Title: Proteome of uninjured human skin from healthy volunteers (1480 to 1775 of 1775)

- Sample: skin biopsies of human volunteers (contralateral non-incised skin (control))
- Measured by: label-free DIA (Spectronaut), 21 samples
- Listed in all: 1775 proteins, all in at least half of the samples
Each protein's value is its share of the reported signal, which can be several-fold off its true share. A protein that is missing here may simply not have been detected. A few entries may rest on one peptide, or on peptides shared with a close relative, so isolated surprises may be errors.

- DR1 [Q01658]; 45 ppm, found in 20 of 21
- EIF4G2 [P78344]; 45 ppm
- NT5E [P21589]; 44 ppm
- GMFG [O60234]; 44 ppm
- UPF1 [Q92900]; 44 ppm
- CRK [P46108]; 44 ppm
- DCPS [Q96C86]; 44 ppm
- SF3B1 [O75533]; 44 ppm
- FAM98B [Q52LJ0]; 44 ppm
- PLIN1 [O60240]; 44 ppm, found in 19 of 21
- PRMT1 [Q99873]; 44 ppm
- LAMA4 [Q16363]; 44 ppm
- ESYT2 [A0FGR8]; 44 ppm, found in 20 of 21
- GLG1 [Q92896]; 44 ppm
- HUWE1 [Q7Z6Z7]; 44 ppm
- SPCS1 [Q9Y6A9]; 43 ppm
- LAMA3 [Q16787]; 43 ppm
- RHOG [P84095]; 43 ppm
- VWF [P04275]; 43 ppm
- ADK [P55263]; 43 ppm
- CPSF6 [Q16630]; 43 ppm
- GCLC [P48506]; 43 ppm
- NDUFB8 [O95169]; 42 ppm
- ILVBL [A1L0T0]; 42 ppm
- IARS2 [Q9NSE4]; 42 ppm
- CAMK2D [Q13557]; 42 ppm
- NCKAP1 [Q9Y2A7]; 42 ppm
- ITGAV [P06756]; 42 ppm
- CA12 [O43570]; 42 ppm
- APPL1 [Q9UKG1]; 42 ppm
- VWA1 [Q6PCB0]; 42 ppm, found in 20 of 21
- ITPA [Q9BY32]; 42 ppm
- KARS1 [Q15046]; 42 ppm
- CLIC3 [O95833]; 42 ppm
- ABLIM1 [O14639]; 41 ppm
- PTGIS [Q16647]; 41 ppm
- CNN2 [Q99439]; 41 ppm
- TMX4 [Q9H1E5]; 41 ppm
- COPG1 [Q9Y678]; 41 ppm
- DDX21 [Q9NR30]; 41 ppm
- AARS1 [P49588]; 41 ppm
- SCFD1 [Q8WVM8]; 41 ppm
- EPHX2 [P34913]; 41 ppm
- ANK3 [Q12955]; 41 ppm
- RECQL [P46063]; 40 ppm
- PRPF8 [Q6P2Q9]; 40 ppm
- HNRNPUL1 [Q9BUJ2]; 40 ppm
- NAGA [P17050]; 40 ppm, found in 20 of 21
- AOX1 [Q06278]; 40 ppm
- SRP68 [Q9UHB9]; 40 ppm
- STOML2 [Q9UJZ1]; 40 ppm
- COPS6 [Q7L5N1]; 40 ppm
- UBA2 [Q9UBT2]; 40 ppm
- CD163 [Q86VB7]; 40 ppm
- CYB5R2 [Q6BCY4]; 40 ppm
- CSDE1 [O75534]; 40 ppm
- SRRT [Q9BXP5]; 40 ppm
- TXNRD1 [Q16881]; 40 ppm
- SMU1 [Q2TAY7]; 39 ppm
- CRYBG1 [Q9Y4K1]; 39 ppm
- TSNAX [Q99598]; 39 ppm
- FABP7 [O15540]; 39 ppm
- TJP1 [Q07157]; 39 ppm
- IL18 [Q14116]; 39 ppm
- COL6A5 [A8TX70]; 39 ppm, found in 18 of 21
- SERPINB4 [P48594]; 39 ppm
- LHPP [Q9H008]; 39 ppm
- BROX [Q5VW32]; 39 ppm, found in 20 of 21
- PSMD10 [O75832]; 39 ppm
- ADAR [P55265]; 39 ppm
- MPO [P05164]; 38 ppm
- STK24 [Q9Y6E0]; 38 ppm
- CYRIB [Q9NUQ9]; 38 ppm
- RAB8A [P61006]; 38 ppm
- DHRS7 [Q9Y394]; 38 ppm
- SF3A1 [Q15459]; 38 ppm
- MYO1F [O00160]; 38 ppm
- UROD [P06132]; 38 ppm
- FLOT2 [Q14254]; 38 ppm
- EPS8L2 [Q9H6S3]; 38 ppm
- AGL [P35573]; 38 ppm
- HBG1 [P69891]; 37 ppm
- EIF5B [O60841]; 37 ppm
- SCPEP1 [Q9HB40]; 37 ppm, found in 20 of 21
- CBX1 [P83916]; 37 ppm
- NIF3L1 [Q9GZT8]; 37 ppm
- DSC2 [Q02487]; 37 ppm
- MOGS [Q13724]; 37 ppm
- YKT6 [O15498]; 37 ppm
- OLFM4 [Q6UX06]; 37 ppm, found in 19 of 21
- PCNA [P12004]; 37 ppm
- CACYBP [Q9HB71]; 37 ppm
- TSFM [P43897]; 36 ppm, found in 20 of 21
- CPPED1 [Q9BRF8]; 36 ppm
- EIF1B/EIF1 [O60739]; 36 ppm
- IDH3B [O43837]; 36 ppm
- FERMT3 [Q86UX7]; 36 ppm
- SHTN1 [A0MZ66]; 36 ppm
- SRP72 [O76094]; 36 ppm
- STT3A [P46977]; 35 ppm
- FAR2 [Q96K12]; 35 ppm, found in 11 of 21
- DGLUCY [Q7Z3D6]; 35 ppm, found in 19 of 21
- EEA1 [Q15075]; 35 ppm
- NEBL [O76041]; 35 ppm
- LAMA5 [O15230]; 35 ppm
- ACOX1 [Q15067]; 35 ppm
- COPS7A [Q9UBW8]; 35 ppm
- CTSA [P10619]; 35 ppm
- CRAT [P43155]; 35 ppm
- SEPTIN5 [Q99719]; 35 ppm
- ACP3 [P15309]; 34 ppm
- GMPR2 [Q9P2T1]; 34 ppm, found in 20 of 21
- DERA [Q9Y315]; 34 ppm
- PDK3 [Q15120]; 34 ppm
- BTD [P43251]; 34 ppm, found in 20 of 21
- DDRGK1 [Q96HY6]; 34 ppm
- LONP1 [K7EKE6]; 34 ppm
- MCTS1 [Q9ULC4]; 34 ppm
- ESRP1 [Q6NXG1]; 34 ppm
- DBT [P11182]; 34 ppm
- CHP1 [Q99653]; 34 ppm
- NMT1 [P30419]; 34 ppm, found in 20 of 21
- ISOC1 [Q96CN7]; 34 ppm
- NECAP2 [Q9NVZ3]; 34 ppm
- FAM3C [Q92520]; 34 ppm
- CHI3L1 [P36222]; 34 ppm
- STT3B [Q8TCJ2]; 34 ppm, found in 19 of 21
- STEAP4 [Q687X5]; 33 ppm
- PIN4 [Q9Y237]; 33 ppm
- ACSS2 [Q9NR19]; 33 ppm
- MPP1 [Q00013]; 33 ppm
- PLBD1 [Q6P4A8]; 33 ppm
- TKFC [Q3LXA3]; 33 ppm
- PLCD1 [P51178]; 33 ppm
- RAE1 [P78406]; 33 ppm
- RCN1 [Q15293]; 33 ppm, found in 20 of 21
- MAGOH/MAGOHB [P61326]; 33 ppm
- CCDC47 [Q96A33]; 33 ppm
- PICALM [Q13492]; 32 ppm
- TRIM25 [Q14258]; 32 ppm
- DNAJB11 [Q9UBS4]; 32 ppm
- SRC [P12931]; 32 ppm
- IPO7 [O95373]; 32 ppm
- FKBP8 [Q14318]; 32 ppm
- EIF3M [Q7L2H7]; 32 ppm
- TOMM40 [O96008]; 32 ppm
- SF3B4 [Q15427]; 31 ppm
- PLEK [P08567]; 31 ppm
- PGM3 [O95394]; 31 ppm
- VBP1 [P61758]; 31 ppm, found in 20 of 21
- MRC2 [Q9UBG0]; 31 ppm
- DCLK1 [O15075]; 31 ppm, found in 20 of 21
- HAT1 [O14929]; 31 ppm
- NASP [P49321]; 31 ppm, found in 20 of 21
- SERPINB3 [P29508]; 31 ppm
- DPP7 [Q9UHL4]; 30 ppm, found in 19 of 21
- GART [P22102]; 30 ppm
- CMAS [Q8NFW8]; 30 ppm, found in 19 of 21
- SUN2 [Q9UH99]; 30 ppm
- LRRC59 [Q96AG4]; 30 ppm, found in 20 of 21
- SURF4 [O15260]; 30 ppm
- ALDH18A1 [P54886]; 29 ppm
- EIF3H [O15372]; 29 ppm
- VASP [P50552]; 29 ppm
- GPD1 [P21695]; 29 ppm, found in 20 of 21
- UFL1 [O94874]; 29 ppm, found in 19 of 21
- GSTT1 [P30711]; 29 ppm, found in 18 of 21
- DNAJC9 [Q8WXX5]; 29 ppm
- CPB2 [Q96IY4]; 29 ppm
- MAPK14 [Q16539]; 29 ppm
- OPA1 [O60313]; 29 ppm
- EIF1AY/EIF1AX [O14602]; 28 ppm, found in 15 of 21
- PTPN11 [Q06124]; 28 ppm
- CD14 [P08571]; 28 ppm
- FECH [P22830]; 28 ppm, found in 20 of 21
- CSK [P41240]; 28 ppm, found in 20 of 21
- CDV3 [Q9UKY7]; 28 ppm
- EMC1 [Q8N766]; 28 ppm
- BRI3BP [Q8WY22]; 28 ppm, found in 20 of 21
- ABHD10 [Q9NUJ1]; 27 ppm
- MAP2K2 [P36507]; 27 ppm, found in 15 of 21
- BZW2 [Q9Y6E2]; 27 ppm
- ABCF1 [Q8NE71]; 27 ppm
- RBM14 [Q96PK6]; 27 ppm, found in 19 of 21
- IGLV6-57 [P01721]; 27 ppm, found in 19 of 21
- GFPT1 [Q06210]; 27 ppm
- LUC7L3 [O95232]; 26 ppm, found in 19 of 21
- FNTA [P49354]; 26 ppm
- SRPX [P78539]; 26 ppm, found in 20 of 21
- SYNPO2 [Q9UMS6]; 26 ppm, found in 20 of 21
- PRTN3 [P24158]; 26 ppm
- METAP2 [P50579]; 26 ppm
- MAP1B [P46821]; 26 ppm
- BDH1 [Q02338]; 25 ppm
- CNP [P09543]; 25 ppm
- KANK2 [Q63ZY3]; 25 ppm
- NUBP2 [Q9Y5Y2]; 25 ppm
- MNDA [P41218]; 25 ppm
- ANKFY1 [Q9P2R3]; 25 ppm
- CD36 [P16671]; 25 ppm, found in 20 of 21
- S100B [P04271]; 25 ppm, found in 19 of 21
- SNRNP200 [O75643]; 25 ppm
- XRN2 [Q9H0D6]; 24 ppm, found in 20 of 21
- GLYR1 [Q49A26]; 24 ppm, found in 19 of 21
- MYBBP1A [Q9BQG0]; 23 ppm, found in 20 of 21
- GCN1 [Q92616]; 23 ppm
- SKIC8 [Q9GZS3]; 23 ppm, found in 18 of 21
- LAMB1 [P07942]; 23 ppm, found in 19 of 21
- BPI [P17213]; 23 ppm
- SNX27 [Q96L92]; 23 ppm, found in 19 of 21
- MTX1 [Q13505]; 23 ppm, found in 19 of 21
- HSD17B11 [Q8NBQ5]; 22 ppm
- CLIP1 [P30622]; 22 ppm
- ERO1A [Q96HE7]; 21 ppm
- GLS [O94925]; 21 ppm
- PTGS1 [P23219]; 21 ppm, found in 20 of 21
- TGFB1I1 [O43294]; 21 ppm
- NNMT [P40261]; 21 ppm
- IFIT1 [P09914]; 21 ppm, found in 16 of 21
- IPO4 [Q8TEX9]; 21 ppm, found in 20 of 21
- AZU1 [P20160]; 21 ppm
- MTREX [P42285]; 21 ppm, found in 20 of 21
- CPT2 [P23786]; 21 ppm
- HK3 [P52790]; 21 ppm
- CTBS [Q01459]; 20 ppm, found in 20 of 21
- MRI1 [Q9BV20]; 20 ppm
- COCH [O43405]; 20 ppm, found in 19 of 21
- ITGAM [P11215]; 20 ppm
- MYH10 [P35580]; 20 ppm
- LRRFIP1 [Q32MZ4]; 20 ppm
- ISOC2 [Q96AB3]; 19 ppm, found in 18 of 21
- CEACAM6 [P40199]; 19 ppm, found in 19 of 21
- GNAQ [P50148]; 19 ppm, found in 19 of 21
- SYK [P43405]; 19 ppm
- CTSS [P25774]; 19 ppm
- EPCAM [P16422]; 19 ppm, found in 17 of 21
- SMC3 [Q9UQE7]; 19 ppm
- IFI16 [Q16666]; 19 ppm
- LCN2 [P80188]; 19 ppm
- SEPHS1 [P49903]; 18 ppm
- PLA2G4F [Q68DD2]; 18 ppm, found in 16 of 21
- TMOD1 [P28289]; 18 ppm, found in 18 of 21
- LSP1 [P33241]; 18 ppm
- ADSL [P30566]; 18 ppm, found in 20 of 21
- TGM2 [P21980]; 18 ppm
- SLK [Q9H2G2]; 18 ppm, found in 20 of 21
- STXBP2 [Q15833]; 17 ppm, found in 20 of 21
- QPCT [Q16769]; 17 ppm, found in 20 of 21
- UTRN [P46939]; 17 ppm
- TOP2B [Q02880]; 17 ppm
- STK39 [Q9UEW8]; 17 ppm, found in 20 of 21
- IMPA2 [O14732]; 17 ppm, found in 20 of 21
- PTX3 [P26022]; 16 ppm, found in 19 of 21
- PTPRC [P08575]; 16 ppm
- CUL2 [Q13617]; 16 ppm
- AACS [Q86V21]; 16 ppm, found in 20 of 21
- PF4 [P02776]; 16 ppm, found in 19 of 21
- VPS25 [Q9BRG1]; 16 ppm, found in 20 of 21
- RPS6KA3 [P51812]; 15 ppm, found in 20 of 21
- HMOX1 [P09601]; 15 ppm
- TMEM14C [Q9P0S9]; 15 ppm, found in 20 of 21
- ZMPSTE24 [O75844]; 15 ppm, found in 20 of 21
- NCSTN [Q92542]; 14 ppm, found in 20 of 21
- PLTP [P55058]; 14 ppm, found in 19 of 21
- PADI4 [Q9UM07]; 14 ppm, found in 20 of 21
- ACADSB [P45954]; 14 ppm, found in 19 of 21
- PAPLN [O95428]; 13 ppm, found in 19 of 21
- DYNLT1 [P63172]; 13 ppm
- S100A1 [P23297]; 13 ppm, found in 19 of 21
- MAP2K1 [Q02750]; 13 ppm, found in 18 of 21
- CHD4 [A0A0C4DGG9]; 13 ppm, found in 20 of 21
- ITGB3 [P05106]; 13 ppm
- USP15 [Q9Y4E8]; 12 ppm, found in 19 of 21
- S100A12 [P80511]; 12 ppm, found in 15 of 21
- MX1 [P20591]; 12 ppm
- UBR4 [Q5T4S7]; 12 ppm, found in 19 of 21
- NUP155 [O75694]; 11 ppm, found in 16 of 21
- VPS53 [Q5VIR6]; 11 ppm, found in 17 of 21
- POR [P16435]; 9.9 ppm, found in 16 of 21
- RPRD1B [Q9NQG5]; 9.7 ppm, found in 12 of 21
- CDA [P32320]; 9.4 ppm, found in 14 of 21
- ITGA2B [P08514]; 8.9 ppm
- MCCC2 [Q9HCC0]; 8.4 ppm, found in 20 of 21
- FAM83B [Q5T0W9]; 7.4 ppm, found in 18 of 21
- SRD5A1 [P18405]; 7 ppm, found in 15 of 21
- CYBB [P04839]; 6.4 ppm, found in 18 of 21
- LBR [Q14739]; 6 ppm, found in 17 of 21
- S100A7 [P31151]; 5 ppm, found in 18 of 21
- MYO1G [B0I1T2]; 4.8 ppm, found in 17 of 21
- AMPD3 [Q01432]; 4.8 ppm, found in 19 of 21
- CAMP [P49913]; 4.5 ppm, found in 20 of 21
- TUBB1 [Q9H4B7]; 3.9 ppm, found in 12 of 21
- UNC13D [Q70J99]; 3.4 ppm, found in 13 of 21
- NCF1B/NCF1 [A6NI72]; 2.6 ppm, found in 12 of 21
- DYSF [O75923]; 2.1 ppm, found in 12 of 21
- CHIT1 [Q13231]; 0.72 ppm, found in 11 of 21